Title: Mouse lymph node B cells after anti-IgM, anti-CD40 and IL-4 stimulation compared with naive B cells [1-311 of 4356]

B cells from adult C57BL/6 mouse lymph nodes were cultured for 40 hours with anti-IgM, anti-CD40 and IL-4 and compared with naive B cells. This triple combination mimics antigen recognition together with full T cell help.

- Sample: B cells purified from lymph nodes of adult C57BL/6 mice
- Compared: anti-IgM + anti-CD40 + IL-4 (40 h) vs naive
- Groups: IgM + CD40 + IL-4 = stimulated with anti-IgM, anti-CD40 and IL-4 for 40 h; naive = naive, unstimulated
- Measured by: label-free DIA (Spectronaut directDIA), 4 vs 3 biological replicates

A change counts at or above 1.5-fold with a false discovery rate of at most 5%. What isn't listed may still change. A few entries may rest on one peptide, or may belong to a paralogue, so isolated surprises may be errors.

Of 6912 proteins compared, 2371 were higher and 1985 lower in “IgM + CD40 + IL-4” than in “naive”.

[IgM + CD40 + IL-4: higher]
- Tacc3 [170×, 4/4 agree]
- Gstt3 [110×, 4/4 agree]
- Hells [75×, 4/4 agree]
- Hmgcs1 [62×, 4/4 agree]
- Mthfd2 [62×, 4/4 agree]
- Slc16a1 [59×, 4/4 agree]
- Dhcr24 [59×, 4/4 agree]
- Timeless [57×, 4/4 agree]
- Cyp51a1 [57×, 4/4 agree]
- Ncapd2 [50×, 4/4 agree]
- Hk2 [50×, 4/4 agree]
- Ncapd3 [49×, 4/4 agree]
- Trip13 [43×, 4/4 agree]
- Ercc6l [43×, 4/4 agree]
- Ifih1 [42×, 4/4 agree]
- Pmvk [42×, 4/4 agree]
- Ncapg [41×, 4/4 agree]
- Mki67 [40×, 4/4 agree]
- Samsn1 [39×, 4/4 agree]
- Kpna2 [36×, 4/4 agree]
- Fanci [35×, 4/4 agree]
- Smc4 [34×, 4/4 agree]
- Smc2 [31×, 4/4 agree]
- Otud5 [29×, 4/4 agree]
- Pex19 [29×, 4/4 agree]
- Slc12a2 [28×, 4/4 agree]
- Cluh [27×, 4/4 agree]
- Dut [27×, 4/4 agree]
- Serpinb9 [26×, 4/4 agree]
- Dohh [26×, 4/4 agree]
- Dhdds [24×, 4/4 agree]
- Ube2s [24×, 4/4 agree]
- Topbp1 [23×, 4/4 agree]
- Pole [23×, 4/4 agree]
- Shq1 [22×, 4/4 agree]
- Serpina3f [22×, 4/4 agree]
- Cdk5rap1 [22×, 4/4 agree]
- Vgll4 [22×, 4/4 agree]
- Lss [22×, 4/4 agree]
- Nudt19 [22×, 4/4 agree]
- Fem1b [21×, 4/4 agree]
- Iap [20×, 4/4 agree]
- Tfrc [20×, 4/4 agree]
- Slc6a6 [20×, 4/4 agree]
- Bend3 [20×, 4/4 agree]
- Ankrd28 [20×, 4/4 agree]
- Ggnbp2 [19×, 4/4 agree]
- Stard4 [19×, 4/4 agree]
- Helq [19×, 4/4 agree]
- Tonsl [19×, 4/4 agree]
- Marcks [19×, 4/4 agree]
- Timm17a [19×, 4/4 agree]
- Dnmt3a [18×, 4/4 agree]
- Rrm1 [18×, 4/4 agree]
- Itga6 [17×, 4/4 agree]
- Bsg [17×, 4/4 agree]
- Slc37a2 [17×, 4/4 agree]
- Lig1 [17×, 4/4 agree]
- Mindy3 [17×, 4/4 agree]
- Wdhd1 [17×, 4/4 agree]
- Mif [17×, 4/4 agree]
- Fkbpl [17×, 4/4 agree]
- Aebp2 [16×, 4/4 agree]
- Scd2 [16×, 4/4 agree]
- Hirip3 [16×, 4/4 agree]
- Zwint [16×, 4/4 agree]
- Rnf181 [15×, 4/4 agree]
- Trio [15×, 4/4 agree]
- Edrf1 [15×, 4/4 agree]
- Naf1 [15×, 4/4 agree]
- Inf2 [15×, 4/4 agree]
- Notch2 [14×, 4/4 agree]
- Chchd6 [14×, 4/4 agree]
- Mreg [14×, 4/4 agree]
- Clpb [14×, 4/4 agree]
- Irf1 [14×, 4/4 agree]
- Sil1 [14×, 4/4 agree]
- Cdca7 [13×, 4/4 agree]
- Fpgs [13×, 4/4 agree]
- Junb [13×, 4/4 agree]
- Stmn1 [13×, 4/4 agree]

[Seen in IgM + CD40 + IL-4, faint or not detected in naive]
- Cdk1 [4/4 replicates]
- Kif15 [4/4 replicates]
- Kif11 [4/4 replicates]
- Rrm2 [4/4 replicates]
- Iigp1 [4/4 replicates]
- Kif4 [4/4 replicates]
- Bcat1 [4/4 replicates]
- Kntc1 [4/4 replicates]
- Plekhm2 [4/4 replicates]
- P4ha1 [4/4 replicates]
- Kif2c [4/4 replicates]
- Asns [4/4 replicates]
- Rilpl2 [4/4 replicates]
- Ncaph [4/4 replicates]
- Tpx2 [4/4 replicates]
- Slc16a3 [4/4 replicates]
- Chaf1b [4/4 replicates]
- Cish [4/4 replicates]
- Poglut2 [4/4 replicates]
- Kif22 [4/4 replicates]
- Bub1 [4/4 replicates]
- Incenp [4/4 replicates]
- Pclaf [4/4 replicates]
- Tyms [4/4 replicates]
- Hmgcr [4/4 replicates]
- Shcbp1 [4/4 replicates]
- Sqle [4/4 replicates]
- Cep55 [4/4 replicates]
- Chaf1a [4/4 replicates]
- Kif20a [4/4 replicates]
- Orc1 [4/4 replicates]
- Abcb1b [4/4 replicates]
- Aurkb [4/4 replicates]
- Racgap1 [4/4 replicates]
- Nfil3 [4/4 replicates]
- Casp4 [4/4 replicates]
- Egr2 [4/4 replicates]
- Cip2a [4/4 replicates]
- Ptgs1 [4/4 replicates]
- Fam111a [4/4 replicates]
- Cdca2 [4/4 replicates]
- Bcl2l1 [4/4 replicates]
- Nusap1 [4/4 replicates]
- Cdca8 [4/4 replicates]
- Plscr1 [4/4 replicates]
- Plk1 [4/4 replicates]
- Ccna2 [4/4 replicates]
- Dlgap5 [4/4 replicates]
- Chek1 [4/4 replicates]
- Bub1b [4/4 replicates]
- Ak4 [4/4 replicates]
- Niban1 [4/4 replicates]
- Kif23 [4/4 replicates]
- Pole2 [4/4 replicates]
- Zwilch [4/4 replicates]
- Ube2c [4/4 replicates]
- Cit [4/4 replicates]
- Pbk [4/4 replicates]
- Fdft1 [4/4 replicates]
- Rad51ap1 [4/4 replicates]
- Fancd2 [4/4 replicates]
- Hmmr [4/4 replicates]
- Cdc45 [4/4 replicates]
- Pask [4/4 replicates]
- Ahr [4/4 replicates]
- Ccnb1 [4/4 replicates]
- Melk [4/4 replicates]
- Mt1 [4/4 replicates]
- Obi1 [4/4 replicates]
- Ldlr [4/4 replicates]
- Rad51 [4/4 replicates]
- Ndc80 [4/4 replicates]
- Ankrd52 [4/4 replicates]
- Birc5 [4/4 replicates]
- Fignl1 [4/4 replicates]
- Spdl1 [4/4 replicates]
- Ncaph2 [4/4 replicates]
- Mcm8 [4/4 replicates]
- Tk1 [4/4 replicates]
- Gins4 [4/4 replicates]
- Znhit6 [4/4 replicates]

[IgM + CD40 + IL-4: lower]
- Arhgef18 [200×, 2/2 agree]
- Ifit3 [200×, 2/2 agree]
- H2ac20 [120×, 4/4 agree]
- Slfn5 [120×, 4/4 agree]
- Pde2a [90×, 4/4 agree]
- Itgb7 [88×, 4/4 agree]
- Cd55 [79×, 4/4 agree]
- Dok3 [48×, 4/4 agree]
- Grap2 [47×, 4/4 agree]
- Lpcat2 [46×, 4/4 agree]
- Pdp1 [44×, 4/4 agree]
- Cdt1 [43×, 4/4 agree]
- Cdkn1b [43×, 4/4 agree]
- Sell [42×, 3/3 agree]
- Rasgrp2 [41×, 4/4 agree]
- Pik3cg [37×, 4/4 agree]
- Rbl2 [37×, 4/4 agree]
- Cep135 [35×, 4/4 agree]
- Bank1 [35×, 4/4 agree]
- Cxxc5 [34×, 3/3 agree]
- Crocc [32×, 4/4 agree]
- Cyp4f3 [32×, 4/4 agree]
- Fgd3 [29×, 4/4 agree]
- Brwd1 [29×, 4/4 agree]
- H2bc3 [29×, 4/4 agree]
- Uvssa [29×, 4/4 agree]
- Ripor2 [28×, 4/4 agree]
- Abr [28×, 4/4 agree]
- Ighd [27×, 4/4 agree]
- Ly6d [27×, 4/4 agree]
- Fry [26×, 4/4 agree]
- Card19 [26×, 3/3 agree]
- Ampd3 [25×, 4/4 agree]
- Rgs14 [24×, 4/4 agree]
- H3c2 [24×, 4/4 agree]
- Cpm [24×, 2/2 agree]
- Tecpr1 [23×, 4/4 agree]
- Cr2 [23×, 4/4 agree]
- Mapk11 [23×, 3/3 agree]
- Mdm1 [22×, 2/2 agree]
- Cd1d1 [22×, 3/3 agree]
- Plcb2 [22×, 4/4 agree]
- Rps6ka5 [22×, 4/4 agree]
- Syk [21×, 4/4 agree]
- Dennd1c [21×, 4/4 agree]
- Kmt5c [19×, 4/4 agree]
- Pgghg [19×, 2/2 agree]
- Tk2 [19×, 2/2 agree]
- Shpk [18×, 3/3 agree]
- Srpk3 [18×, 3/3 agree]
- C4b [18×, 4/4 agree]
- Slc25a35 [18×, 4/4 agree]
- Rgl2 [18×, 4/4 agree]
- Actbl2 [18×, 4/4 agree]
- Hmces [17×, 4/4 agree]
- Ceacam1 [17×, 4/4 agree]
- Pyhin1 [17×, 4/4 agree]
- Anxa1 [17×, 4/4 agree]
- Calhm2 [16×, 4/4 agree]
- Fgr [16×, 4/4 agree]
- Siglec10 [16×, 4/4 agree]
- Stard10 [16×, 3/3 agree]
- Slc28a2 [16×, 4/4 agree]
- Hck [16×, 4/4 agree]
- Arrb1 [15×, 4/4 agree]
- Pitpnc1 [15×, 4/4 agree]
- Sgk3 [15×, 4/4 agree]
- Prr5 [15×, 4/4 agree]
- Gmfg [15×, 4/4 agree]
- Zc3h12a [14×, 4/4 agree]
- Tmem134 [14×, 2/2 agree]
- Cd38 [14×, 4/4 agree]
- Rasa3 [14×, 4/4 agree]
- Apoh [14×, 4/4 agree]
- Fcrl1 [14×, 4/4 agree]
- Ganc [13×, 4/4 agree]
- Pkp1 [13×, 4/4 agree]
- Thbs4 [13×, 4/4 agree]
- Hide1 [13×, 4/4 agree]
- Znf146 [13×, 2/2 agree]

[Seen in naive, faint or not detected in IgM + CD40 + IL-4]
- Phf1 [3/3 replicates]
- Poll [3/3 replicates]
- Ifit2 [3/3 replicates]
- Mapk12 [3/3 replicates]
- Klhl14 [3/3 replicates]
- Ifit1 [3/3 replicates]
- Ces1d [3/3 replicates]
- Fcgrt [3/3 replicates]
- Sgsh [3/3 replicates]
- Scml4 [3/3 replicates]
- Ccr6 [3/3 replicates]
- B3gnt8 [3/3 replicates]
- Myl1 [3/3 replicates]
- Tmt1a [3/3 replicates]
- Ccsap [3/3 replicates]
- Clu [3/3 replicates]
- Ell3 [3/3 replicates]
- Mgst1 [3/3 replicates]
- Slc25a45 [3/3 replicates]
- Lum [3/3 replicates]
- Apoe [3/3 replicates]
- H2-Q10 [3/3 replicates]
- Myl11 [3/3 replicates]
- Fam151b [3/3 replicates]
- Rflnb [3/3 replicates]
- P2ry10 [3/3 replicates]
- Znf652 [3/3 replicates]
- Nemp2 [3/3 replicates]
- Accs [3/3 replicates]
- Rftn2 [3/3 replicates]
- Icoslg [3/3 replicates]
- Prkd1 [3/3 replicates]
- Spp2 [3/3 replicates]
- Tifa [3/3 replicates]
- Cyp39a1 [3/3 replicates]
- Lat2 [3/3 replicates]
- Irgc [3/3 replicates]
- Col3a1 [3/3 replicates]
- Rtp4 [3/3 replicates]
- Fcrl5 [3/3 replicates]
- S1pr1 [3/3 replicates]
- Ltb [3/3 replicates]
- Tmem71 [3/3 replicates]
- Hgfac [3/3 replicates]
- Rufy2 [3/3 replicates]
- Col18a1 [3/3 replicates]
- Marchf1 [3/3 replicates]
- Hbp1 [3/3 replicates]
- Crebrf [3/3 replicates]
- Kctd8 [3/3 replicates]
- Antxr2 [3/3 replicates]
- Efemp1 [3/3 replicates]
- Vamp5 [3/3 replicates]
- Ig heavy chain V region RF (P18524) [3/3 replicates]
- Ndst1 [3/3 replicates]
- Mapk8ip3 [3/3 replicates]
- Cd55b [3/3 replicates]
- Slfn1 [3/3 replicates]
- Mppe1 [3/3 replicates]
- Zc3h6 [3/3 replicates]
- Tfdp2 [3/3 replicates]
- Sfxn5 [3/3 replicates]
- Pirb [3/3 replicates]
- Tchp [3/3 replicates]
- Arhgap6 [3/3 replicates]
- Gpr174 [3/3 replicates]
- Eml6 [3/3 replicates]
- Chst10 [3/3 replicates]
- Klc3 [3/3 replicates]

Markers of the naive state dropped markedly, including L-selectin (42-fold), IgD heavy chain, BANK1 and integrin beta-7. Amino-acid metabolism enzymes asparagine synthetase and BCAT1 were detected only in stimulated cells, alongside mitotic kinesins and CDK1. Sterol-synthesis enzymes (Hmgcs1, Cyp51a1, Dhcr24, Pmvk) were among the largest increases.